Title: Arabidopsis thaliana rof1 mutant versus wild-type seedlings after heat acclimation

ROF1 (FKBP62) is an FK506-binding peptidyl-prolyl isomerase that helps plants acquire thermotolerance by working with HSP90 and heat shock transcription factors. Whole seedlings of a rof1 mutant and of wild type were grown for 3 days at 22 °C and then held at 37 °C for 4.5 h to induce heat acclimation.

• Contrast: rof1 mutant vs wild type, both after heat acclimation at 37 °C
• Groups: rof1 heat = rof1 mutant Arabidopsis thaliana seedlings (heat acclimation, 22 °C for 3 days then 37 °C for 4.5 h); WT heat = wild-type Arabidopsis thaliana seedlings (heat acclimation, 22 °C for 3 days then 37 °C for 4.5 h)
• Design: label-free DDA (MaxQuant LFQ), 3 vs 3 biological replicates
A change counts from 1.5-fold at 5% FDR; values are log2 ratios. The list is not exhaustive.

Of 2110 proteins compared, none was higher and 2 lower in “rof1 heat” than in “WT heat”.

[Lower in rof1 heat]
• FKBP62, Peptidyl-prolyl cis-trans isomerase FKBP62 [Q38931] | -6.0, 3/3 agree
• DSI-1VOC, Dessication-induced 1VOC superfamily protein [Q9LQP1] | -2.3, 3/3 agree

FKBP62, the protein encoded by ROF1, is about 65-fold lower in the mutant, which confirms the loss of the gene product. A desiccation-induced VOC-superfamily protein is also about 5-fold lower in the mutant under heat.